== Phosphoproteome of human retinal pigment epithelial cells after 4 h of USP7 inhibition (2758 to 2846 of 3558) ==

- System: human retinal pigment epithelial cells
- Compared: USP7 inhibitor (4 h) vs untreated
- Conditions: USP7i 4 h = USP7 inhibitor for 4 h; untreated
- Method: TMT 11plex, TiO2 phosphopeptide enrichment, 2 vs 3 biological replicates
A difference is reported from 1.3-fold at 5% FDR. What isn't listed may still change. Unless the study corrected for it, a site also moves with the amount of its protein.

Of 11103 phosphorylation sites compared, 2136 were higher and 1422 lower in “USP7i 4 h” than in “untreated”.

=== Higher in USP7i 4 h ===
gene	residue	accession	protein_name	factor	consistent_replicates
NCOR2	S1479	Q9Y618	Nuclear receptor corepressor 2	1.6x	2/2
CEP170B	S619	Q9Y4F5	Centrosomal protein of 170 kDa protein B	1.6x	2/2
STXBP4	S463	Q6ZWJ1	Syntaxin-binding protein 4	1.6x	2/2
ANLN	S485	Q9NQW6	Anillin	1.6x	2/2
UBASH3B	S377	Q8TF42	Ubiquitin-associated and SH3 domain-containing protein B	1.6x	2/2
DYNC1H1	T3081	Q14204	Cytoplasmic dynein 1 heavy chain 1	1.6x	2/2
SLC16A3	S436	O15427	Monocarboxylate transporter 4	1.6x	2/2
BAG3	S279	O95817	BAG family molecular chaperone regulator 3	1.6x	2/2
MACF1	S5808	Q9UPN3	Microtubule-actin cross-linking factor 1, isoforms 1/2/3/4/5	1.6x	2/2
GRWD1	S344	Q9BQ67	Glutamate-rich WD repeat-containing protein 1	1.6x	2/2
RIF1	S2196	Q5UIP0	Telomere-associated protein RIF1	1.6x	2/2
SAMHD1	S6	Q9Y3Z3	Deoxynucleoside triphosphate triphosphohydrolase SAMHD1	1.6x	2/2
GBF1	S1345	Q92538	Golgi-specific brefeldin A-resistance guanine nucleotide exchange factor 1	1.6x	2/2
TMEM184B	S390	Q9Y519	Transmembrane protein 184B	1.6x	2/2
KLC2	S428	Q9H0B6	Kinesin light chain 2	1.6x	2/2
AHNAK	S5195	Q09666	Neuroblast differentiation-associated protein AHNAK	1.6x	2/2
RELCH	S186	Q9P260	RAB11-binding protein RELCH	1.6x	2/2
USP6NL	S460	Q92738	USP6 N-terminal-like protein	1.6x	2/2
AHNAK	T551	Q09666	Neuroblast differentiation-associated protein AHNAK	1.6x	2/2
CIRBP	S132	Q14011	Cold-inducible RNA-binding protein	1.6x	2/2
GEMIN5	S726	Q8TEQ6	Gem-associated protein 5	1.6x	2/2
TWF1	S143	Q12792	Twinfilin-1	1.6x	2/2
SQSTM1	S207	Q13501	Sequestosome-1	1.6x	2/2
HECTD1	S1772	Q9ULT8	E3 ubiquitin-protein ligase HECTD1	1.6x	2/2
POLD1	S892	P28340	DNA polymerase delta catalytic subunit	1.6x	2/2
TJAP1	T422	Q5JTD0	Tight junction-associated protein 1	1.6x	2/2
KMT2A	S3659	Q03164	Histone-lysine N-methyltransferase 2A	1.6x	2/2
DYNC1I2	T95	Q13409	Cytoplasmic dynein 1 intermediate chain 2	1.6x	2/2
SLC2A1	T478	P11166	Solute carrier family 2, facilitated glucose transporter member 1	1.6x	2/2
VCPIP1	S757	Q96JH7	Deubiquitinating protein VCPIP1	1.6x	2/2
AHNAK2	S337	Q8IVF2	Protein AHNAK2	1.6x	2/2
ATXN2L	S559	Q8WWM7	Ataxin-2-like protein	1.6x	2/2
MDH1	S241	P40925	Malate dehydrogenase, cytoplasmic	1.6x	2/2
UFD1	S129	Q92890	Ubiquitin recognition factor in ER-associated degradation protein 1	1.6x	2/2
DGKZ	S781	Q13574	Diacylglycerol kinase zeta	1.6x	2/2
AIMP1	S140	Q12904	Aminoacyl tRNA synthase complex-interacting multifunctional protein 1	1.6x	2/2
YTHDF2	S5	Q9Y5A9	YTH domain-containing family protein 2	1.6x	2/2
RANBP2	T1144	P49792	E3 SUMO-protein ligase RanBP2	1.6x	2/2
KIAA1671	S797	Q9BY89	Uncharacterized protein KIAA1671	1.6x	2/2
WASHC2A	S909	Q641Q2	WASH complex subunit 2A	1.6x	2/2
BTF3	S201	P20290	Transcription factor BTF3	1.6x	2/2
ALDOA	S46	P04075	Fructose-bisphosphate aldolase A	1.6x	2/2
MYO9B	T1346	Q13459	Unconventional myosin-IXb	1.6x	2/2
DYNC1H1	S2384	Q14204	Cytoplasmic dynein 1 heavy chain 1	1.6x	2/2
ZC3H4	S1108	Q9UPT8	Zinc finger CCCH domain-containing protein 4	1.6x	2/2

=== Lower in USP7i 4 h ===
gene_name	residue	accession	name	factor	consistent_replicates
PDCD5	Y125	O14737	Programmed cell death protein 5	1.3x	2/2
SAFB2/SAFB	S287	Q14151	Scaffold attachment factor B2	1.3x	2/2
CEP131	S89	Q9UPN4	Centrosomal protein of 131 kDa	1.3x	2/2
TOP2B	S1522	Q02880	DNA topoisomerase 2-beta	1.3x	2/2
ANP32B	T244	Q92688	Acidic leucine-rich nuclear phosphoprotein 32 family member B	1.3x	2/2
DUS3L	S236	Q96G46	tRNA-dihydrouridine(47) synthase [NAD(P)(+)]-like	1.3x	2/2
PHLDB2	S489	Q86SQ0	Pleckstrin homology-like domain family B member 2	1.3x	2/2
ACBD5	S196 and/or S200	Q5T8D3	Acyl-CoA-binding domain-containing protein 5	1.3x	2/2
SMARCAD1	S127	Q9H4L7	SWI/SNF-related matrix-associated actin-dependent regulator of chromatin subfamily A containing DEAD/H box 1	1.3x	2/2
CDK11B/CDK11A	S283	P21127	Cyclin-dependent kinase 11B	1.3x	2/2
MTCL1	S1812 and/or S1814	Q9Y4B5	Microtubule cross-linking factor 1	1.3x	2/2
NUCKS1	S75	Q9H1E3	Nuclear ubiquitous casein and cyclin-dependent kinase substrate 1	1.3x	2/2
EIF4B	S424	P23588	Eukaryotic translation initiation factor 4B	1.3x	2/2
RBM15	S656	Q96T37	RNA-binding protein 15	1.3x	2/2
CHD9	S2079	Q3L8U1	Chromodomain-helicase-DNA-binding protein 9	1.3x	2/2
FOXK1	S445	P85037	Forkhead box protein K1	1.3x	2/2
HIRIP3	S142	Q9BW71	HIRA-interacting protein 3	1.3x	2/2
PHRF1	S1202	Q9P1Y6	PHD and RING finger domain-containing protein 1	1.3x	2/2
SLTM	S553	Q9NWH9	SAFB-like transcription modulator	1.3x	2/2
BCL7C	S126	Q8WUZ0	B-cell CLL/lymphoma 7 protein family member C	1.3x	2/2
RGL3	S569 and/or S573	Q3MIN7	Ral guanine nucleotide dissociation stimulator-like 3	1.3x	2/2
SRRM2	S1103	Q9UQ35	Serine/arginine repetitive matrix protein 2	1.3x	2/2
MECP2	T228	P51608	Methyl-CpG-binding protein 2	1.3x	2/2
WDR62	S1228	O43379	WD repeat-containing protein 62	1.3x	2/2
PRP4K	S20 and/or S23	Q13523	Serine/threonine-protein kinase PRP4 homolog	1.3x	2/2
RABL6	S492	Q3YEC7	Rab-like protein 6	1.3x	2/2
UBE2O	T404	Q9C0C9	(E3-independent) E2 ubiquitin-conjugating enzyme	1.3x	2/2
PHF6	S145	Q8IWS0	PHD finger protein 6	1.3x	2/2
SRRM1	S752	Q8IYB3	Serine/arginine repetitive matrix protein 1	1.3x	2/2
CCDC6	S419	Q16204	Coiled-coil domain-containing protein 6	1.3x	2/2
HMGA1	S102	P17096	High mobility group protein HMG-I/HMG-Y	1.3x	2/2
HNRNPD	S83	Q14103	Heterogeneous nuclear ribonucleoprotein D0	1.3x	2/2
TMCC3/TMCC2	S216	Q9ULS5	Transmembrane and coiled-coil domain protein 3	1.3x	2/2
AKAP17A	S640	Q02040	A-kinase anchor protein 17A	1.3x	2/2
MAP1B	S1339	P46821	Microtubule-associated protein 1B	1.3x	2/2
TRIP12	S312	Q14669	E3 ubiquitin-protein ligase TRIP12	1.3x	2/2
LIMA1	S609	Q9UHB6	LIM domain and actin-binding protein 1	1.3x	2/2
ZNF800	S462	Q2TB10	Zinc finger protein 800	1.3x	2/2
EIF4G3	S1156	O43432	Eukaryotic translation initiation factor 4 gamma 3	1.3x	2/2
AKAP17A	S638	Q02040	A-kinase anchor protein 17A	1.3x	2/2
GPATCH8	S653	Q9UKJ3	G patch domain-containing protein 8	1.3x	2/2
RUNX1	S21	Q01196	Runt-related transcription factor 1	1.3x	2/2
LMNA	T409	P02545	Prelamin-A/C	1.3x	2/2
BAG6	S973	P46379	Large proline-rich protein BAG6	1.3x	2/2